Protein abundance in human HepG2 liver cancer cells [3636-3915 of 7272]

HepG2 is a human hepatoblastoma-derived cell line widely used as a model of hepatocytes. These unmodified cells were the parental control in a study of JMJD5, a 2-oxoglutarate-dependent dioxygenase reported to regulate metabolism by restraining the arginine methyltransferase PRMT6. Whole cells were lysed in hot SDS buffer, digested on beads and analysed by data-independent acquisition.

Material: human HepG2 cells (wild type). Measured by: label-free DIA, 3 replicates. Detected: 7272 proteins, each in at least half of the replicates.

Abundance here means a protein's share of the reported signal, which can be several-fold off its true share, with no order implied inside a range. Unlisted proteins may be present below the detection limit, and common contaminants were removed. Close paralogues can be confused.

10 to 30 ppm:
• AAK1
• AAMDC
• AAR2
• ACOT8
• ACSF3
• ACTA2
• AHCYL1
• ALKBH5
• ALKBH7
• ANK2
• ANLN
• AP4M1
• AP5Z1
• APOOL
• ARHGEF12
• ARID1B
• ATAD5
• ATM
• ATP6AP1
• ATXN1L
• BCR
• BHMT
• BLM
• BPTF
• BRD2
• C12orf57
• C20orf204
• CBX4
• CC2D1A
• CCDC9
• CCDC97
• CD46
• CDC123
• CDCA5
• CDCA8
• CEPT1
• CHCHD4
• CHD1
• CIB1
• CLCC1
• CMSS1
• COG2
• COMMD8
• CORO1A
• CPQ
• CTH
• CYB5R1
• DCAF11
• DCAF5
• DDI1
• DDX41
• DGLUCY
• DHX37
• DNAJB14
• DNAJB6
• DNAJC17
• DNASE2
• DPP9
• DRAP1
• ECE1
• EEFSEC
• EMC3
• ENDOD1
• ENPP1
• EPS8
• EZH2
• FAM32A
• FAM76A
• FAM83D
• FCGRT
• FER
• FHOD1
• FNBP4
• FNDC3A
• FRAS1
• GCC2
• GCFC2
• GHDC
• GINS2
• GIPC1
• GLB1
• GMNN
• GNE
• GNL3L
• GOLGA3
• GOLIM4
• GPX4
• GTF3C4
• GTPBP10
• GTPBP2
• GUF1
• HSPA13
• IL18
• IMPDH1
• ITPK1
• KCMF1
• KDM3B
• KLF16
• LACTB2
• LAMTOR3
• LCOR
• LDLR
• LGMN
• LRBA
• LRWD1
• LYPLAL1
• MAEA
• MAP1LC3B2/MAP1LC3B
• MAP3K7
• MAP7D1
• MCAM
• MDK
• MDN1
• MDP1
• MEAF6
• MEAK7
• METTL3
• MICU1
• MIEN1
• MLLT1
• MMP15
• MMTAG2
• MNAT1
• MOB1B
• MON2
• MORC2
• MPC2
• MPRIP
• MRPL42
• MRPL48
• MRPS24
• MRPS35
• MSRB2
• MTPAP
• MYO1D
• MYO1E
• MYO5B
• NAXD
• NDUFA11
• NDUFB5
• NEDD4
• NEK9
• NGEF
• NHLRC3
• NIBAN2
• NIPSNAP3A
• NIT1
• NMNAT1
• NOL6
• NPM2
• NUDT16
• NUFIP1
• NUP160
• NUP42
• NUP85
• OGT
• ORC6
• P3H3
• PAAF1
• PALMD
• PANK1
• PDCL
• PDLIM2
• PEX19
• PEX3
• PHIP
• PHLDA3
• PIGT
• PIP4K2C
• PLA2G2A
• PMF1
• POLB
• POLD1
• POLR3A
• PPA2
• PPM1A
• PPP4C
• PPP4R3A
• PRCP
• PROS1
• PRRC2B
• PTGFRN
• PTGR3
• PTRHD1
• QRSL1
• QSOX2
• RAB32
• RABAC1
• RAP2B
• RB1
• RBM12B
• RBM15B
• RBM41
• RBM6
• RHOF
• RIC8A
• RIOX2
• RMDN3
• RNASEH2B
• ROBO1
• RPF1
• RPL36A
• RPP40
• RRP7A
• RXRB
• SBF1
• SC5D
• SCLY
• SEMA3B
• SEPTIN10
• SEPTIN8
• SH3GLB2
• SHC1
• SLBP
• SLC12A4
• SLC12A7
• SLC25A15
• SLC26A6
• SLC27A4
• SLC2A2
• SLC44A1
• SMARCB1
• SNX27
• SOX12
• SPATS2
• SPCS3
• SRA1
• SRRM1
• SSR3
• STRIP1
• STRN
• STX17
• SUN2
• SVIP
• TAF7
• TARBP2
• TBC1D15
• TCF7
• TEX10
• TGFBR2
• TGFBR3
• THAP11
• TM9SF4
• TMEM177
• TMEM43
• TMX3
• TNKS1BP1
• TOM1L1
• TOR1A
• TRAPPC2L
• TRAPPC4
• TRIM26
• TRNT1
• TRPV2
• TSPYL1
• TTC14
• TYMP
• UBAP1
• UBE2F
• USP1
• VARS2
• VCPIP1
• WAPL
• WASHC3
• WDCP
• WDR37
• WDR4
• WNK2
• YARS2
• YIPF5
• ZC3H13
• ZC3H7A
• ZCCHC9
• ZFAND3
• ZFTRAF1
• ZNF219
• ZNF24
• ZNF503
• ZNF687
• ZNG1A